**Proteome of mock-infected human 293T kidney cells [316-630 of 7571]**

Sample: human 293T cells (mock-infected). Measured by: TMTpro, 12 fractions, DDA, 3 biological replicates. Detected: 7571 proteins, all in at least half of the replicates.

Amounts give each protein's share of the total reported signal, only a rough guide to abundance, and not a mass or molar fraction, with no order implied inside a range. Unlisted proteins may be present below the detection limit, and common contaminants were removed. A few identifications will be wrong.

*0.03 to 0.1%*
ATP-binding cassette sub-family D member 3 (ABCD3) [P28288]; ATP-binding cassette sub-family F member 1 (ABCF1) [Q8NE71]; ATP-binding cassette sub-family F member 2 (ABCF2) [Q9UG63]; Acetyl-CoA carboxylase 1 (ACACA) [Q13085]; Apoptotic chromatin condensation inducer in the nucleus (ACIN1) [Q9UKV3]; Aconitate hydratase, mitochondrial (ACO2) [Q99798]; Fatty acid CoA ligase Acsl3 (ACSL3) [O95573]; Long-chain-fatty-acid--CoA ligase 4 (ACSL4) [O60488]; Alpha-actinin-1 (ACTN1) [P12814]; Actin-related protein 2 (ACTR2) [P61160]; Alcohol dehydrogenase class-3 (ADH5) [P11766]; Activator of 90 kDa heat shock protein ATPase homolog 1 (AHSA1) [O95433]; Apoptosis-inducing factor 1, mitochondrial (AIFM1) [O95831]; Aminoacyl tRNA synthase complex-interacting multifunctional protein 1 (AIMP1) [Q12904]; Alpha-aminoadipic semialdehyde dehydrogenase (ALDH7A1) [P49419].
4-trimethylaminobutyraldehyde dehydrogenase (ALDH9A1) [P49189]; THO complex subunit 4 (ALYREF) [Q86V81]; Acidic leucine-rich nuclear phosphoprotein 32 family member B (ANP32B) [Q92688]; Annexin A5 (ANXA5) [P08758]; AP-2 complex subunit beta (AP2B1) [P63010]; AP-2 complex subunit mu (AP2M1) [Q96CW1]; DNA repair nuclease/redox regulator APEX1 (APEX1) [P27695]; Apoptosis inhibitor 5 (API5) [Q9BZZ5]; Adipocyte plasma membrane-associated protein (APMAP) [Q9HDC9]; Adenine phosphoribosyltransferase (APRT) [P07741]; Coatomer subunit delta (ARCN1) [P48444]; Rho GDP-dissociation inhibitor 1 (ARHGDIA) [P52565]; Sodium/potassium-transporting ATPase subunit beta-3 (ATP1B3) [P54709]; ATP synthase peripheral stalk subunit b, mitochondrial (ATP5PB) [P24539]; ATP synthase peripheral stalk subunit d, mitochondrial (ATP5PD) [O75947].
V-type proton ATPase catalytic subunit A (ATP6V1A) [P38606]; Ataxin-2-like protein (ATXN2L) [Q8WWM7]; Tyrosine-protein kinase BAZ1B (BAZ1B) [Q9UIG0]; Bleomycin hydrolase (BLMH) [Q13867]; Mitotic checkpoint protein BUB3 (BUB3) [O43684]; eIF5-mimic protein 2 (BZW1) [Q7L1Q6]; Complement component 1 Q subcomponent-binding protein, mitochondrial (C1QBP) [Q07021]; Multifunctional protein CAD (CAD) [P27708]; Calumenin (CALU) [O43852]; Caprin-1 (CAPRIN1) [Q14444]; F-actin-capping protein subunit alpha-1 (CAPZA1) [P52907]; Chromobox protein homolog 3 (CBX3) [Q13185]; Cell cycle and apoptosis regulator protein 2 (CCAR2) [Q8N163]; PAT complex subunit CCDC47 (CCDC47) [Q96A33]; Hsp90 co-chaperone Cdc37 (CDC37) [Q16543].
Cell division cycle 5-like protein (CDC5L) [Q99459]; Cyclin-dependent kinase 1 (CDK1) [P06493]; Cysteine and histidine-rich domain-containing protein 1 (CHORDC1) [Q9UHD1]; Clustered mitochondria protein homolog (CLUH) [O75153]; Calponin-3 (CNN3) [Q15417]; Coatomer subunit beta' (COPB2) [P35606]; Coatomer subunit gamma-1 (COPG1) [Q9Y678]; COP9 signalosome complex subunit 2 (COPS2) [P61201]; COP9 signalosome complex subunit 4 (COPS4) [Q9BT78]; Cytochrome c oxidase subunit 4 isoform 1, mitochondrial (COX4I1) [P13073]; Copine-3 (CPNE3) [O75131]; Carbamoyl-phosphate synthase [ammonia], mitochondrial (CPS1) [P31327]; Casein kinase II subunit alpha (CSNK2A1) [P68400]; Catenin alpha-1 (CTNNA1) [P35221]; CTP synthase 1 (CTPS1) [P17812].
Src substrate cortactin (CTTN) [Q14247]; L-xylulose reductase (DCXR) [Q7Z4W1]; ATP-dependent RNA helicase DDX18 (DDX18) [Q9NVP1]; Probable ATP-dependent RNA helicase DDX46 (DDX46) [Q7L014]; Protein DEK (DEK) [P35659]; Exosome complex exonuclease RRP44 (DIS3) [Q9Y2L1]; Dihydrolipoyllysine-residue acetyltransferase component of pyruvate dehydrogenase complex, mitochondrial (DLAT) [P10515]; Dihydrolipoyl dehydrogenase, mitochondrial (DLD) [P09622]; DnaJ homolog subfamily A member 1 (DNAJA1) [P31689]; DnaJ homolog subfamily C member 7 (DNAJC7) [Q99615]; DnaJ homolog subfamily C member 8 (DNAJC8) [O75937]; DNA (cytosine-5)-methyltransferase 1 (DNMT1) [P26358]; Probable rRNA-processing protein EBP2 (EBNA1BP2) [Q99848]; Proteasome adapter and scaffold protein ECM29 (ECPAS) [Q5VYK3]; Endothelial differentiation-related factor 1 (EDF1) [O60869].
Elongation factor 1-delta (EEF1D) [P29692]; Eukaryotic translation initiation factor 2 subunit 1 (EIF2S1) [P05198]; Eukaryotic translation initiation factor 3 subunit G (EIF3G) [O75821]; Eukaryotic translation initiation factor 3 subunit H (EIF3H) [O15372]; Eukaryotic translation initiation factor 3 subunit I (EIF3I) [Q13347]; Eukaryotic translation initiation factor 4B (EIF4B) [P23588]; Eukaryotic translation initiation factor 4 gamma 2 (EIF4G2) [P78344]; Eukaryotic translation initiation factor 4H (EIF4H) [Q15056]; Eukaryotic translation initiation factor 5B (EIF5B) [O60841]; ELAV-like protein 1 (ELAVL1) [Q15717]; Band 4.1-like protein 2 (EPB41L2) [O43491]; Extended synaptotagmin-1 (ESYT1) [Q9BSJ8]; Eukaryotic peptide chain release factor subunit 1 (ETF1) [P62495]; Electron transfer flavoprotein subunit alpha, mitochondrial (ETFA) [P13804]; Electron transfer flavoprotein subunit beta (ETFB) [P38117].
Ezrin (EZR) [P15311]; Phenylalanine--tRNA ligase beta subunit (FARSB) [Q9NSD9]; rRNA 2'-O-methyltransferase fibrillarin (FBL) [P22087]; Flap endonuclease 1 (FEN1) [P39748]; Fumarate hydratase, mitochondrial (FH) [P07954]; Peptidyl-prolyl cis-trans isomerase FKBP3 (FKBP3) [Q00688]; pre-rRNA 2'-O-ribose RNA methyltransferase FTSJ3 (FTSJ3) [Q8IY81]; Far upstream element-binding protein 1 (FUBP1) [Q96AE4]; Far upstream element-binding protein 3 (FUBP3) [Q96I24]; RNA-binding protein FUS (FUS) [P35637]; Gem-associated protein 5 (GEMIN5) [Q8TEQ6]; Lactoylglutathione lyase (GLO1) [Q04760]; Glutaredoxin-3 (GLRX3) [O76003]; Nucleolar GTP-binding protein 2 (GNL2) [Q13823]; Guanine nucleotide-binding protein-like 3 (GNL3) [Q9BVP2].
Glutathione S-transferase P (GSTP1) [P09211]; GTP-binding protein 4 (GTPBP4) [Q9BZE4]; Histone H1.10 (H1-10) [Q92522]; Hydroxyacyl-coenzyme A dehydrogenase, mitochondrial (HADH) [Q16836]; Trifunctional enzyme subunit beta, mitochondrial (HADHB) [P55084]; Host cell factor 1 (HCFC1) [P51610]; Hepatoma-derived growth factor (HDGF) [P51858]; HEAT repeat-containing protein 1 (HEATR1) [Q9H583]; High mobility group protein B2 (HMGB2) [P26583]; High mobility group protein B3 (HMGB3) [O15347]; Hydroxymethylglutaryl-CoA synthase, cytoplasmic (HMGCS1) [Q01581]; Non-histone chromosomal protein HMG-14 (HMGN1) [P05114]; Heterogeneous nuclear ribonucleoprotein U-like protein 2 (HNRNPUL2) [Q1KMD3]; 3-hydroxyacyl-CoA dehydrogenase type-2 (HSD17B10) [Q99714]; E3 ubiquitin-protein ligase HUWE1 (HUWE1) [Q7Z6Z7].
Isoleucine--tRNA ligase, mitochondrial (IARS2) [Q9NSE4]; Isocitrate dehydrogenase [NADP], mitochondrial (IDH2) [P48735]; Isocitrate dehydrogenase [NAD] subunit alpha, mitochondrial (IDH3A) [P50213]; Importin-7 (IPO7) [O95373]; Insulin receptor substrate 4 (IRS4) [O14654]; Integrin beta-1 (ITGB1) [P05556]; KH domain-containing, RNA-binding, signal transduction-associated protein 1 (KHDRBS1) [Q07666]; Kinesin-1 heavy chain (KIF5B) [P33176]; Importin subunit alpha-1 (KPNA2) [P52292]; Cytosol aminopeptidase (LAP3) [P28838]; Delta(14)-sterol reductase LBR (LBR) [Q14739]; Mitochondrial proton/calcium exchanger protein (LETM1) [O95202]; Alpha-2-macroglobulin receptor-associated protein (LRPAP1) [P30533]; Mitogen-activated protein kinase 4 (MAPK4) [P31152]; Microtubule-associated protein RP/EB family member 1 (MAPRE1) [Q15691].
Myristoylated alanine-rich C-kinase substrate (MARCKS) [P29966]; Methionine--tRNA ligase, cytoplasmic (MARS1) [P56192]; S-adenosylmethionine synthase isoform type-2 (MAT2A) [P31153]; DNA replication licensing factor MCM2 (MCM2) [P49736]; Mediator of DNA damage checkpoint protein 1 (MDC1) [Q14676]; Midasin (MDN1) [Q9NU22]; DNA mismatch repair protein Msh2 (MSH2) [P43246]; DNA mismatch repair protein Msh6 (MSH6) [P52701]; Moesin (MSN) [P26038]; Metastasis-associated protein MTA2 (MTA2) [O94776]; Monofunctional C1-tetrahydrofolate synthase, mitochondrial (MTHFD1L) [Q6UB35]; Exosome RNA helicase MTR4 (MTREX) [P42285]; Myeloid-derived growth factor (MYDGF) [Q969H8]; Myosin light polypeptide 6 (MYL6) [P60660]; Unconventional myosin-Ib (MYO1B) [O43795].
RNA cytidine acetyltransferase (NAT10) [Q9H0A0]; Condensin complex subunit 1 (NCAPD2) [Q15021]; Nucleoside diphosphate kinase A (NME1) [P15531]; Nucleolar complex protein 2 homolog (NOC2L) [Q9Y3T9]; Nucleolar complex protein 3 homolog (NOC3L) [Q8WTT2]; Nucleolar protein 58 (NOP58) [Q9Y2X3]; Vesicle-fusing ATPase (NSF) [P46459]; Nuclear pore complex protein Nup133 (NUP133) [Q8WUM0]; Nuclear pore complex protein Nup153 (NUP153) [P49790]; Nuclear pore complex protein Nup155 (NUP155) [O75694]; Nuclear pore membrane glycoprotein 210 (NUP210) [Q8TEM1]; Nuclear pore complex protein Nup98-Nup96 (NUP98) [P52948]; Obg-like ATPase 1 (OLA1) [Q9NTK5]; Prolyl 4-hydroxylase subunit alpha-1 (P4HA1) [P13674]; Polyadenylate-binding protein 4 (PABPC4) [Q13310].
Pyruvate carboxylase, mitochondrial (PC) [P11498]; Poly(rC)-binding protein 1 (PCBP1) [Q15365]; Pyruvate dehydrogenase E1 component subunit alpha, somatic form, mitochondrial (PDHA1) [P08559]; Pyruvate dehydrogenase E1 component subunit beta, mitochondrial (PDHB) [P11177]; Protein disulfide-isomerase A6 (PDIA6) [Q15084]; Sister chromatid cohesion protein PDS5 homolog A (PDS5A) [Q29RF7]; Sister chromatid cohesion protein PDS5 homolog B (PDS5B) [Q9NTI5]; Phosphatidylethanolamine-binding protein 1 (PEBP1) [P30086]; Pescadillo homolog (PES1) [O00541]; Phosphoribosylformylglycinamidine synthase (PFAS) [O15067]; Phosphoglycerate mutase 1 (PGAM1) [P18669]; Prohibitin 1 (PHB1) [P35232]; Presequence protease, mitochondrial (PITRM1) [Q5JRX3]; Pinin (PNN) [Q9H307]; Polyribonucleotide nucleotidyltransferase 1, mitochondrial (PNPT1) [Q8TCS8].
DNA-directed RNA polymerase II subunit RPB1 (POLR2A) [P24928]; DNA-directed RNA polymerase II subunit RPB2 (POLR2B) [P30876]; NADPH--cytochrome P450 reductase (POR) [P16435]; Inorganic pyrophosphatase 2, mitochondrial (PPA2) [Q9H2U2]; Peptidyl-prolyl cis-trans isomerase D (PPID) [Q08752]; Peptidyl-prolyl cis-trans isomerase F, mitochondrial (PPIF) [P30405]; Protein phosphatase 1G (PPM1G) [O15355]; Serine/threonine-protein phosphatase 5 (PPP5C) [P53041]; Peroxiredoxin-4 (PRDX4) [Q13162]; Peroxiredoxin-6 (PRDX6) [P30041]; Protein arginine N-methyltransferase 5 (PRMT5) [O14744]; Pre-mRNA-processing factor 6 (PRPF6) [O94906]; Protein PRRC2C (PRRC2C) [Q9Y520]; Phosphoserine aminotransferase (PSAT1) [Q9Y617]; PC4 and SFRS1-interacting protein (PSIP1) [O75475].
Proteasome subunit alpha type-1 (PSMA1) [P25786]; Proteasome subunit alpha type-2 (PSMA2) [P25787]; Proteasome subunit alpha type-4 (PSMA4) [P25789]; Proteasome subunit alpha type-6 (PSMA6) [P60900]; Proteasome subunit alpha type-7 (PSMA7) [O14818]; 26S proteasome regulatory subunit 4 (PSMC1) [P62191]; 26S proteasome regulatory subunit 7 (PSMC2) [P35998]; 26S proteasome regulatory subunit 6A (PSMC3) [P17980]; 26S proteasome regulatory subunit 6B (PSMC4) [P43686]; 26S proteasome regulatory subunit 10B (PSMC6) [P62333]; 26S proteasome non-ATPase regulatory subunit 12 (PSMD12) [O00232]; 26S proteasome non-ATPase regulatory subunit 13 (PSMD13) [Q9UNM6]; 26S proteasome non-ATPase regulatory subunit 3 (PSMD3) [O43242]; 26S proteasome non-ATPase regulatory subunit 6 (PSMD6) [Q15008]; Prostaglandin E synthase 3 (PTGES3) [Q15185].
Poly(U)-binding-splicing factor PUF60 (PUF60) [Q9UHX1]; Glycogen phosphorylase, liver form (PYGL) [P06737]; Ras-related protein Rab-7a (RAB7A) [P51149]; DNA repair protein RAD50 (RAD50) [Q92878]; RNA-binding protein Raly (RALY) [Q9UKM9]; RNA-binding protein 25 (RBM25) [P49756]; Regulator of chromosome condensation (RCC1) [P18754]; Reticulocalbin-1 (RCN1) [Q15293]; Telomere-associated protein RIF1 (RIF1) [Q5UIP0]; Replication protein A 70 kDa DNA-binding subunit (RPA1) [P27694]; Large ribosomal subunit protein uL16 (RPL10) [P27635]; Large ribosomal subunit protein uL5 (RPL11) [P62913]; Large ribosomal subunit protein eL13 (RPL13) [P26373]; Large ribosomal subunit protein eL14 (RPL14) [P50914]; Large ribosomal subunit protein eL15 (RPL15) [P61313].
Large ribosomal subunit protein uL22 (RPL17) [P18621]; Large ribosomal subunit protein eL18 (RPL18) [Q07020]; Large ribosomal subunit protein eL20 (RPL18A) [Q02543]; Large ribosomal subunit protein eL22 (RPL22) [P35268]; Large ribosomal subunit protein uL24 (RPL26) [P61254]; Large ribosomal subunit protein eL27 (RPL27) [P61353]; Large ribosomal subunit protein uL15 (RPL27A) [P46776]; Large ribosomal subunit protein eL31 (RPL31) [P62899]; Large ribosomal subunit protein eL32 (RPL32) [P62910]; Large ribosomal subunit protein uL29 (RPL35) [P42766]; Large ribosomal subunit protein eL37 (RPL37) [P61927]; Dolichyl-diphosphooligosaccharide--protein glycosyltransferase subunit 2 (RPN2) [P04844]; Small ribosomal subunit protein eS12 (RPS12) [P25398]; Small ribosomal subunit protein uS11 (RPS14) [P62263]; Small ribosomal subunit protein uS8 (RPS15A) [P62244].
Small ribosomal subunit protein uS13 (RPS18) [P62269]; Small ribosomal subunit protein uS10 (RPS20) [P60866]; Small ribosomal subunit protein eS25 (RPS25) [P62851]; Small ribosomal subunit protein uS7 (RPS5) [P46782]; Small ribosomal subunit protein eS8 (RPS8) [P62241]; Small ribosomal subunit protein uS2 (RPSA) [P08865]; Ribonucleoside-diphosphate reductase large subunit (RRM1) [P23921]; RRP12-like protein (RRP12) [Q5JTH9]; Ribosomal RNA processing protein 1 homolog B (RRP1B) [Q14684]; RNA-splicing ligase RtcB homolog (RTCB) [Q9Y3I0]; SUMO-activating enzyme subunit 1 (SAE1) [Q9UBE0]; Scaffold attachment factor B1 (SAFB) [Q15424]; Serine--tRNA ligase, cytoplasmic (SARS1) [P49591]; Ribosome maturation protein SBDS (SBDS) [Q9Y3A5]; Sterol carrier protein 2 (SCP2) [P22307].
Succinate dehydrogenase [ubiquinone] iron-sulfur subunit, mitochondrial (SDHB) [P21912]; Serpin H1 (SERPINH1) [P50454]; Protein SET (SET) [Q01105]; Splicing factor 3A subunit 3 (SF3A3) [Q12874]; Sideroflexin-1 (SFXN1) [Q9H9B4]; Mitochondrial 2-oxoglutarate/malate carrier protein (SLC25A11) [Q02978]; Electrogenic aspartate/glutamate antiporter SLC25A13, mitochondrial (SLC25A13) [Q9UJS0]; ADP/ATP translocase 2 (SLC25A5) [P05141]; Amino acid transporter heavy chain SLC3A2 (SLC3A2) [P08195]; Structural maintenance of chromosomes protein 2 (SMC2) [O95347]; Structural maintenance of chromosomes protein 4 (SMC4) [Q9NTJ3]; WD40 repeat-containing protein SMU1 (SMU1) [Q2TAY7]; U1 small nuclear ribonucleoprotein 70 kDa (SNRNP70) [P08621]; Superoxide dismutase [Cu-Zn] (SOD1) [P00441]; Protein SON (SON) [P18583].
Signal recognition particle 14 kDa protein (SRP14) [P37108]; Signal recognition particle subunit SRP68 (SRP68) [Q9UHB9]; Signal recognition particle subunit SRP72 (SRP72) [O76094]; Serrate RNA effector molecule homolog (SRRT) [Q9BXP5]; Serine/arginine-rich splicing factor 1 (SRSF1) [Q07955]; Serine/arginine-rich splicing factor 6 (SRSF6) [Q13247]; Single-stranded DNA-binding protein, mitochondrial (SSBP1) [Q04837]; FACT complex subunit SSRP1 (SSRP1) [Q08945]; Hsc70-interacting protein (ST13) [P50502]; Double-stranded RNA-binding protein Staufen homolog 1 (STAU1) [O95793]; Stathmin (STMN1) [P16949]; Activated RNA polymerase II transcriptional coactivator p15 (SUB1) [P53999]; Succinate--CoA ligase [ADP-forming] subunit beta, mitochondrial (SUCLA2) [Q9P2R7]; Transgelin-2 (TAGLN2) [P37802]; Transaldolase (TALDO1) [P37837].
Tubulin-specific chaperone A (TBCA) [O75347]; Transcription elongation regulator 1 (TCERG1) [O14776]; Very-long-chain enoyl-CoA reductase (TECR) [Q9NZ01]; THO complex subunit 2 (THOC2) [Q8NI27]; Thyroid hormone receptor-associated protein 3 (THRAP3) [Q9Y2W1]; Mitochondrial import receptor subunit TOM40 homolog (TOMM40) [O96008]; DNA topoisomerase 2-beta (TOP2B) [Q02880]; Tripeptidyl-peptidase 2 (TPP2) [P29144]; tRNA methyltransferase 10 homolog C (TRMT10C) [Q7L0Y3]; Tubulin beta chain (TUBB) [P07437]; Splicing factor U2AF 65 kDa subunit (U2AF2) [P26368]; SUMO-activating enzyme subunit 2 (UBA2) [Q9UBT2]; Ubiquitin-associated protein 2-like (UBAP2L) [Q14157]; NEDD8-conjugating enzyme Ubc12 (UBE2M) [P61081]; UDP-glucose:glycoprotein glucosyltransferase 1 (UGGT1) [Q9NYU2].
Cytochrome b-c1 complex subunit 7 (UQCRB) [P14927]; Cytochrome b-c1 complex subunit 1, mitochondrial (UQCRC1) [P31930]; Cytochrome b-c1 complex subunit 2, mitochondrial (UQCRC2) [P22695]; Ubiquitin carboxyl-terminal hydrolase 14 (USP14) [P54578]; Ubiquitin carboxyl-terminal hydrolase 5 (USP5) [P45974]; Vesicle-associated membrane protein-associated protein B/C (VAPB) [O95292]; Valine--tRNA ligase (VARS1) [P26640]; WD repeat-containing protein 1 (WDR1) [O75083]; WD repeat-containing protein 43 (WDR43) [Q15061]; Exportin-1 (XPO1) [O14980]; Exportin-5 (XPO5) [Q9HAV4]; Tyrosine--tRNA ligase, cytoplasmic (YARS1) [P54577]; 14-3-3 protein gamma (YWHAG) [P61981]; 14-3-3 protein theta (YWHAQ) [P27348]; CAAX prenyl protease 1 homolog (ZMPSTE24) [O75844].